Title: Proteome of a single dissected adult Caenorhabditis elegans intestine (rows 1–305 of 2138)

Intestines were dissected from individual adult wild-type hermaphrodites and each one was analysed on its own by label-free mass spectrometry. The worm intestine absorbs and stores nutrients and synthesises yolk proteins, which it exports to the germline. It also contains gut granules, a lysosome-related storage organelle.

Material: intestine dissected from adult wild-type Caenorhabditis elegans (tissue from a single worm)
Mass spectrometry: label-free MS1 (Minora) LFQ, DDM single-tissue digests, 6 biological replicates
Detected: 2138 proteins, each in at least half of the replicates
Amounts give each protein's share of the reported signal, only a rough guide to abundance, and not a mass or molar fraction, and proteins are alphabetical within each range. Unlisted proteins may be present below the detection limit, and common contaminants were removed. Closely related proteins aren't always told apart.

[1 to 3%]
act-5 – Actin [O45815]
ahcy-1 – Adenosylhomocysteinase [P27604]
ant-1.1 – ADP/ATP translocase [O45865]
atp-1 – ATP synthase subunit alpha, mitochondrial [Q9XXK1]
atp-2 – ATP synthase subunit beta, mitochondrial [P46561]
eef-1A.1 – Elongation factor 1-alpha [P53013]
far-2 – Fatty-acid and retinol-binding protein 2 [P34383]
vgln-1 – ViGiLN homolog [Q17832]
vit-2 – Vitellogenin-2 [P05690]
vit-4 – Vitellogenin-4 [P18947]
vit-6 – Vitellogenin-6 [P18948]

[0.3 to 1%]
acdh-1 – Acyl CoA DeHydrogenase [H2KZG6]
act-1 – Actin-1 [P0DM41]
alh-8 – Probable methylmalonate-semialdehyde/malonate-semialdehyde dehydrogenase [acylating], mitochondrial [P52713]
asp-1 – Aspartic protease 1 [G5EEI4]
CELE_T25C12.3 – C-type LECtin [G5ECR0]
crt-1 – Calreticulin [P27798]
cts-1 – Probable citrate synthase, mitochondrial [P34575]
ctsa-2 – Carboxypeptidase [Q94269]
dct-16 – DAF-16/FOXO Controlled, germline Tumor affecting [Q9XX57]
dhs-28 – SCP2 domain-containing protein [Q21481]
eat-6 – Sodium/potassium-transporting ATPase subunit alpha [P90735]
ech-6 – Probable enoyl-CoA hydratase, mitochondrial [P34559]
eef-1B.2 – Probable elongation factor 1-beta/1-delta 2 [Q9U2H9]
eef-1G – Probable elongation factor 1-gamma [P54412]
eef-2 – Elongation factor 2 [P29691]
F01G4.6 – Phosphate carrier protein, mitochondrial [P40614]
fat-2 – Delta(12) fatty acid desaturase fat-2 [G5EGA5]
gdh-1 – Glutamate dehydrogenase [Q23621]
hphd-1 – Hydroxyacid-oxoacid transhydrogenase, mitochondrial [Q9U2M4]
hsp-1 – Heat shock protein hsp-1 [P09446]
hsp-3 – Heat shock 70 kDa protein C [P27420]
hsp-60 – Chaperonin homolog Hsp-60, mitochondrial [P50140]
hsp-90 – Heat shock protein 90 [Q18688]
ifb-2 – Intermediate filament protein ifb-2 [Q19286]
ifc-2 – Intermediate filament protein ifc-2 [Q21067]
irg-7 – Protein irg-7 [A0A131MBU3]
let-767 – Very-long-chain 3-oxooacyl-coA reductase let-767 [Q09517]
nep-17 – NEPrilysin metallopeptidase family [O45569]
pdi-2 – Protein disulfide-isomerase 2 [Q17770]
pdi-3 – Protein disulfide-isomerase [G5ED07]
rack-1 – Small ribosomal subunit protein RACK1 [Q21215]
rpl-13 – Large ribosomal subunit protein eL13 [P91128]
rpl-18 – Large ribosomal subunit protein eL18 [O45946]
rpl-18A – Large ribosomal subunit protein eL20 [O44480]
rpl-21 – Large ribosomal subunit protein eL21 [P34334]
rpl-3 – Large ribosomal subunit protein uL3 [P50880]
rpl-4 – Large ribosomal subunit protein uL4 [O02056]
rpl-5 – Large ribosomal subunit protein uL18 [P49405]
rpl-6 – Large ribosomal subunit protein eL6 [P47991]
rpl-7 – Large ribosomal subunit protein uL30 [O01802]
rpl-7A – Large ribosomal subunit protein eL8 [Q966C6]
rpl-8 – Large ribosomal subunit protein uL2 [Q9XVF7]
rpl-9 – Large ribosomal subunit protein uL6 [Q95Y90]
rplp-0 – Large ribosomal subunit protein uL10 [Q93572]
rps-0 – Small ribosomal subunit protein uS2 [P46769]
rps-14 – Small ribosomal subunit protein uS11 [P48150]
rps-16 – Small ribosomal subunit protein uS9 [Q22054]
rps-18 – 40S ribosomal protein S18 [O18240]
rps-2 – Small ribosomal subunit protein uS5 [P51403]
rps-22 – Ribosomal Protein, Small subunit [O17218]
rps-3 – Small ribosomal subunit protein uS3 [P48152]
rps-3A – Small ribosomal subunit protein eS1 [P48154]
rps-4 – Small ribosomal subunit protein eS4 [Q9N3X2]
rps-7 – Small ribosomal subunit protein eS7 [Q23312]
rps-8 – Small ribosomal subunit protein eS8 [P48156]
rps-9 – Small ribosomal subunit protein uS4 [Q20228]
tbb-1 – Tubulin beta chain [O17921]
tsn-1 – Staphylococcal nuclease domain-containing protein [Q19328]
ucr-1 – Cytochrome b-c1 complex subunit 1, mitochondrial [P98080]
vdac-1 – Probable voltage-dependent anion-selective channel [Q21752]
vha-12 – V-type proton ATPase subunit B 1 [Q19626]
vha-13 – V-type proton ATPase catalytic subunit A [Q9XW92]
vha-8 – V-type proton ATPase subunit E [Q95X44]

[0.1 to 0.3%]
acaa-2 – ACetyl-CoA Acyltransferase 2 homolog [O45552]
acdh-12 – Acyl CoA DeHydrogenase [Q19057]
aco-2 – Probable aconitate hydratase, mitochondrial [P34455]
acs-5 – Long-chain-fatty-acid--CoA ligase [Q9XWD1]
ads-1 – Alkyldihydroxyacetonephosphate synthase [O45218]
aldo-2 – Fructose-bisphosphate aldolase 2 [P46563]
alh-1 – Aldedh domain-containing protein [Q20780]
anc-1 – Nuclear anchorage protein 1 [Q9N4M4]
ard-1 – Alcohol/Ribitol Dehydrogenase family [Q19102]
asb-2 – ATP synthase F(0) complex subunit B2, mitochondrial [Q19126]
asp-6 – Aspartic protease 6 [O01530]
atp-3 – ATP synthase subunit O, mitochondrial [Q7JNG1]
atp-4 – ATP synthase-coupling factor 6, mitochondrial [O16517]
atp-5 – ATP synthase subunit d, mitochondrial [Q17763]
bckd-1A – 2-oxoisovalerate dehydrogenase subunit alpha, mitochondrial [O45924]
C18B2.5 – G domain-containing protein [H2KYV3]
calu-1 – CALUmenin (Calcium-binding protein) homolog [G5EBH7]
cdc-48.1 – Transitional endoplasmic reticulum ATPase homolog 1 [P54811]
CELE_F23C8.5 – Electron transfer flavoprotein subunit beta [Q9TXI4]
CELE_F28B4.3 – C-type LECtin [Q19853]
CELE_F36A2.7 – Cytochrome c oxidase subunit 4 [P90860]
CELE_W08E12.7 – Peptidase_M24 domain-containing protein [Q9N5B3]
CELE_Y16B4A.2 – Carboxypeptidase [K8ESM2]
CELE_Y37E3.8 – 60S ribosomal protein L27a [Q9BKU5]
CELE_Y69A2AR.18 – ATP synthase subunit gamma [Q95XJ0]
CELE_Y71F9AL.9 – CUE domain-containing protein [Q9N4I3]
CELE_ZK6.11 – CUB_2 domain-containing protein [H2L0Q1]
cey-4 – CSD domain-containing protein [G5EDV3]
chc-1 – Probable clathrin heavy chain 1 [P34574]
cox-5A – Cytochrome c oxidase subunit 5A, mitochondrial [P55954]
cox-6A – Cytochrome c oxidase subunit 6A, mitochondrial [Q20779]
ctsa-1.1 – Serine carboxypeptidase ctsa-1.1 [P52717]
cyc-2.1 – Cytochrome c 2.1 [P19974]
cyn-7 – Peptidyl-prolyl cis-trans isomerase 7 [P52015]
dct-18 – DAF-16/FOXO Controlled, germline Tumor affecting [O62277]
dhs-25 – DeHydrogenases, Short chain [Q19246]
ech-1.2 – Enoyl-CoA Hydratase [Q9GYT0]
enol-1 – Enolase [Q27527]
enpl-1 – Endoplasmin homolog [Q22235]
erm-1 – Moesin/ezrin/radixin homolog 1 [G5EBK3]
F27D4.1 – Probable electron transfer flavoprotein subunit alpha, mitochondrial [Q93615]
far-1 – Fatty-acid and retinol-binding protein 1 [P34382]
fat-1 – Omega-3 fatty acid desaturase fat-1 [Q9NEQ0]
gldc-1 – Glycine cleavage system P protein [Q21962]
glp-4 – Valine--tRNA ligase [Q9U1Q4]
gpd-1 – Glyceraldehyde-3-phosphate dehydrogenase 1 [P04970]
gta-1 – Probable 4-aminobutyrate aminotransferase, mitochondrial [Q21217]
hach-1 – 3-hydroxyisobutyryl-CoA hydrolase, mitochondrial [Q19278]
hpo-34 – ZM domain-containing protein [K8FDY0]
hsp-6 – Heat shock protein hsp-6 [P11141]
icd-1 – Transcription factor BTF3 homolog [Q18885]
icd-2 – Nascent polypeptide-associated complex subunit alpha [Q86S66]
idh-1 – Isocitrate dehydrogenase [H9G2T4]
inf-1 – Eukaryotic initiation factor 4A [P27639]
kat-1 – Acetyl-CoA acetyltransferase homolog, mitochondrial [Q22100]
lbp-6 – Fatty acid-binding protein homolog 6 [O01812]
ldp-1 – Lipid droplet localized protein [Q9GZE9]
lec-1 – 32 kDa beta-galactoside-binding lectin [P36573]
mccc-1 – MethylCrotonoyl-Coenzyme A Carboxylase (Alpha) [O45430]
mdh-2 – Malate dehydrogenase, mitochondrial [O02640]
mel-32 – Serine hydroxymethyltransferase [P50432]
nap-1 – Nucleosome Assembly Protein [Q19007]
ndk-1 – Nucleoside diphosphate kinase [Q93576]
nrfl-1 – Na(+)/H(+) exchange regulatory cofactor-like protein nrfl-1 [G5EDM4]
nuo-5 – NADH-ubiquinone oxidoreductase 75 kDa subunit, mitochondrial [Q9N4Y8]
oatr-1 – Probable ornithine aminotransferase, mitochondrial [Q18040]
ogdh-1 – 2-oxoglutarate dehydrogenase, mitochondrial [O61199]
pab-1 – Polyadenylate-binding protein [Q9U302]
par-5 – 14-3-3-like protein 1 [P41932]
pdi-1 – Protein disulfide-isomerase 1 [Q17967]
pdi-6 – Protein disulfide-isomerase A6 homolog [Q11067]
pmp-5 – ABC transmembrane type-1 domain-containing protein [H2L034]
pmt-2 – Phosphoethanolamine N-methyltransferase 2 [Q22993]
pod-2 – acetyl-CoA carboxylase [H2L0M0]
prdx-2 – Peroxiredoxin prdx-2 [A0A0K3AUJ9]
pyc-1 – Pyruvate carboxylase 1 [O17732]
ret-1 – Reticulon-like protein [G5EDI2]
ribo-1 – Dolichyl-diphosphooligosaccharide--protein glycosyltransferase subunit 1 [Q9GZH4]
rla-2 – 60S acidic ribosomal protein P2 [Q9U1X9]
rpl-10a – Large ribosomal subunit protein uL1 [Q9N4I4]
rpl-10L – Large ribosomal subunit protein uL16 [Q09533]
rpl-11.1 – Large ribosomal subunit protein uL5A [Q94300]
rpl-12 – Large ribosomal subunit protein uL11 [P61866]
rpl-13A – Large ribosomal subunit protein uL13 [Q27389]
rpl-14 – 60S ribosomal protein L14 [Q9XVE9]
rpl-15 – Large ribosomal subunit protein eL15 [P91374]
rpl-17 – Large ribosomal subunit protein uL22 [Q9BL19]
rpl-19 – Large ribosomal subunit protein eL19 [O02639]
rpl-22 – Large ribosomal subunit protein eL22 [P52819]
rpl-23 – Large ribosomal subunit protein uL14 [P48158]
rpl-23A.1 – Large ribosomal subunit protein uL23A [P48162]
rpl-23A.2 – Large ribosomal subunit protein uL23B [Q20647]
rpl-24 – Large ribosomal subunit protein eL24 [O01868]
rpl-26 – Large ribosomal subunit protein uL24 [Q19869]
rpl-27 – Large ribosomal subunit protein eL27 [P91914]
rpl-30 – 60S ribosomal protein L30 [Q9XWS4]
rpl-32 – 60S ribosomal protein L32 [Q22716]
rpl-34 – 60S ribosomal protein L34 [A3QMC5]
rpl-35 – Large ribosomal subunit protein uL29 [P34662]
rpl-35A – Large ribosomal subunit protein eL33 [P49180]
rpl-36 – Large ribosomal subunit protein eL36 [P49181]
rplp-1 – Large ribosomal subunit protein P1 [P91913]
rplp-2.1 – Large ribosomal subunit protein P2 [O01504]
rps-10 – S10_plectin domain-containing protein [O01869]
rps-11 – 40S ribosomal protein S11 [Q20206]
rps-13 – Small ribosomal subunit protein uS15 [P51404]
rps-15 – Small ribosomal subunit protein uS19 [Q9XVP0]
rps-17 – Small ribosomal subunit protein eS17 [O01692]
rps-19 – Small ribosomal subunit protein eS19 [O18650]
rps-21 – Small ribosomal subunit protein eS21 [P49197]
rps-24 – 40S ribosomal protein S24 [Q1XFY9]
rps-25 – Small ribosomal subunit protein eS25 [P52821]
rps-26 – Small ribosomal subunit protein eS26 [O45499]
rps-28 – Small ribosomal subunit protein eS28 [Q95Y04]
rps-5 – Small ribosomal subunit protein uS7 [P49041]
rps-6 – Small ribosomal subunit protein eS6 [Q9NEN6]
sams-1 – Probable S-adenosylmethionine synthase 1 [O17680]
sca-1 – Calcium-transporting ATPase [G5EEK8]
sec-61.a – Plug_translocon domain-containing protein [O18239]
suca-1 – Succinate--CoA ligase [ADP-forming] subunit beta, mitochondrial [P53588]
tba-2 – Tubulin alpha-2 chain [P34690]
tct-1 – Translationally-controlled tumor protein homolog [Q93573]
tkt-1 – Transket_pyr domain-containing protein [O17759]
trap-1 – Translocon-associated protein subunit alpha [Q95XT5]
trap-4 – Translocon-associated protein subunit delta [Q9U238]
ubq-2 – Ubiquitin-ribosomal protein eL40 fusion protein [P49632]
ugt-22 – UDP-glucuronosyltransferase [Q9U3Q6]
vha-11 – V-type proton ATPase subunit C [Q9XXU9]
vha-14 – V-type proton ATPase subunit D [P34462]
vha-15 – Probable V-type proton ATPase subunit H 2 [Q22494]
vha-2 – V-type proton ATPase 16 kDa proteolipid subunit c 3 [C0HLB4]
vha-6 – V-type proton ATPase 116 kDa subunit a 3 [G5EGP4]
vit-1 – Vitellogenin-1 [P55155]
vit-5 – Vitellogenin-5 [P06125]

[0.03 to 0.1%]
acly-1 – Probable ATP-citrate synthase [P53585]
aco-1 – Cytoplasmic aconitate hydratase [Q23500]
acs-13 – Long-chain-fatty-acid--CoA ligase [V6CLI5]
adk-1 – Adenosine kinase [Q93934]
alh-13 – Probable delta-1-pyrroline-5-carboxylate synthase [P54889]
arf-1 – ADP-ribosylation factor 1-like 2 [Q10943]
art-1 – Probable very-long-chain enoyl-CoA reductase art-1 [Q9N5Y2]
asg-2 – Probable ATP synthase subunit g 2, mitochondrial [Q18803]
asp-3 – Aspartic protease 3 [P55956]
asp-5 – Peptidase A1 domain-containing protein [O01532]
B0272.3 – Probable 3-hydroxyacyl-CoA dehydrogenase B0272.3 [P41938]
bcat-1 – Branched-chain-amino-acid aminotransferase, cytosolic [P54688]
bckd-1b – Transket_pyr domain-containing protein [Q93619]
C05C10.3 – Probable succinyl-CoA:3-ketoacid coenzyme A transferase, mitochondrial [Q09450]
CELE_F44E5.1 – ATP synthase subunit e, mitochondrial [Q9XU97]
CELE_K06G5.1 – VWFA domain-containing protein [Q9XUT9]
CELE_R04F11.2 – ATP synthase subunit e, mitochondrial [Q21732]
CELE_R09H10.5 – EGF-like domain-containing protein [Q21884]
CELE_R193.2 – VWFA domain-containing protein [Q9N5F6]
CELE_Y22D7AL.10 – 10 kDa heat shock protein, mitochondrial [Q965Q1]
CELE_Y7A5A.1 – FAD-binding PCMH-type domain-containing protein [Q9XVZ2]
clec-63 – C-type LECtin [O45444]
cox-4 – Cytochrome c oxidase subunit 4 [Q9U329]
cpl-1 – Cathepsin L-like [O45734]
cpr-4 – Cathepsin B-like cysteine proteinase 4 [P43508]
cpt-2 – Calponin-homology (CH) domain-containing protein [G5ECS9]
cyc-1 – Cytochrome c domain-containing protein [Q18853]
cyn-5 – Peptidyl-prolyl cis-trans isomerase 5 [P52013]
daf-22 – Non-specific lipid-transfer protein-like 2 [G5EDP2]
dbt-1 – Lipoamide acyltransferase component of branched-chain alpha-keto acid dehydrogenase complex, mitochondrial [Q23571]
dhgd-1 – FAD-binding PCMH-type domain-containing protein [G5EE46]
dlat-1 – Dihydrolipoyllysine-residue acetyltransferase component of pyruvate dehydrogenase complex, mitochondrial [Q19749]
dld-1 – Dihydrolipoyl dehydrogenase, mitochondrial [O17953]
dsc-4 – Microsomal triglyceride transfer protein homolog [G5ECG7]
ears-1 – glutamate--tRNA ligase [Q23315]
elo-2 – Long chain fatty acid elongase 2 [Q9XVQ9]
F58F12.1 – ATP synthase subunit delta, mitochondrial [Q09544]
fard-1 – Fatty acyl-CoA reductase [Q9TZL9]
fat-6 – Delta(9)-fatty-acid desaturase fat-6 [G5EGN2]
fib-1 – rRNA 2'-O-methyltransferase fibrillarin [Q22053]
fum-1 – Probable fumarate hydratase, mitochondrial [O17214]
gcst-1 – Aminomethyltransferase [Q22968]
glrx-21 – Glutaredoxin domain-containing protein [Q9N4P2]
gpd-3 – Glyceraldehyde-3-phosphate dehydrogenase 3 [P17330]
hadb-1 – Probable 3-ketoacyl-CoA thiolase [P34255]
hpo-19 – NADH-cytochrome b5 reductase [O16521]
iars-1 – Isoleucine--tRNA ligase, cytoplasmic [Q21926]
iff-2 – Eukaryotic translation initiation factor 5A-2 [Q20751]
imb-3 – Importin N-terminal domain-containing protein [Q9N5V3]
immt-1 – MICOS complex subunit MIC60-1 [Q22505]
isp-1 – Cytochrome b-c1 complex subunit Rieske, mitochondrial [O44512]
ivd-1 – Isovaleryl-CoA dehydrogenase, mitochondrial [G5EEH6]
K12H4.7 – Putative serine protease K12H4.7 [P34528]
kars-1 – Lysine--tRNA ligase [Q22099]
kdp-1 – KASH (Klarsicht/ANC-1/Syne Homology) Domain Protein [Q95PZ1]
lbp-2 – Fatty acid-binding protein homolog 2 [Q20224]
lec-6 – Galectin [Q9N384]
lfi-1 – Lin-5 (Five) Interacting protein [A0A5E4LWV7]
lys-4 – LYSozyme [Q20964]
mai-2 – ATPase inhibitor mai-2, mitochondrial [O44441]
mccc-2 – Probable methylcrotonoyl-CoA carboxylase beta chain, mitochondrial [P34385]
mdh-1 – Malate dehydrogenase, cytoplasmic [Q9UAV5]
msra-1 – peptide-methionine (S)-S-oxide reductase [O02089]
nlt-1 – Non-specific lipid-transfer protein-like 1 [Q23655]
nol-56 – Nucleolar protein 56 [Q21276]
nol-58 – Nop domain-containing protein [O45012]
npa-1 – Nematode Polyprotein Allergen related [G5EF32]
nuo-4 – NADH dehydrogenase [ubiquinone] 1 alpha subcomplex subunit 10, mitochondrial [Q21233]
ostb-1 – Dolichyl-diphosphooligosaccharide--protein glycosyltransferase 48 kDa subunit [P45971]
pam-1 – Puromycin-sensitive aminopeptidase [Q4TT88]
pck-2 – phosphoenolpyruvate carboxykinase (GTP) [O02286]
pcp-3 – Prolyl Carboxy Peptidase like [O02252]
pdhb-1 – Pyruvate dehydrogenase E1 component subunit beta, mitochondrial [O44451]
pes-9 – M20_dimer domain-containing protein [O18000]
pud-2.1 – Protein Up-regulated in Daf-2(Gf) [G5EBF3]
pyr-1 – Multifunctional protein pyr-1 [Q18990]
R53.4 – Putative ATP synthase subunit f, mitochondrial [Q22021]
rab-1 – RAB family [Q9UAQ6]
ril-1 – RNAi-Induced Longevity [O17694]
rme-1 – Receptor Mediated Endocytosis [G5ECC3]
rpl-31 – Large ribosomal subunit protein eL31 [Q9U332]
rps-12 – Small ribosomal subunit protein eS12 [P49196]
rps-20 – 40S ribosomal protein S20 [Q8WQA8]
rps-23 – Small ribosomal subunit protein uS12 [Q19877]
sec-61.b – Protein transport protein Sec61 subunit beta [Q95XS2]
spc-1 – SPeCtrin [Q21408]
spl-1 – Sphingosine-1-phosphate lyase [Q9Y194]
sptl-1 – Serine palmitoyltransferase 1 [P91079]
T16G12.1 – Putative aminopeptidase-2 [Q22531]
tald-1 – Transaldolase [Q966C7]
tufm-1 – Elongation factor Tu, mitochondrial [G5ECM6]
ucr-2.1 – Ubiquinol-Cytochrome c oxidoReductase complex [G5EDD1]
ugt-62 – UDP-glucuronosyltransferase [Q21603]
vha-10 – Probable V-type proton ATPase subunit G [P91303]
vha-16 – V-type proton ATPase subunit [Q95YD5]
vig-1 – HABP4_PAI-RBP1 domain-containing protein [H2KYR1]
vit-3 – Vitellogenin-3 [Q9N4J2]

Intestine-specific proteins rank near the top, including the intestinal actin act-5 and the intermediate filament ifb-2, alongside V-ATPase subunits (vha-13, vha-12). Vitellogenins are abundant because yolk is synthesised here. Mitochondrial ATP synthase subunits and the ADP/ATP translocase also rank highly.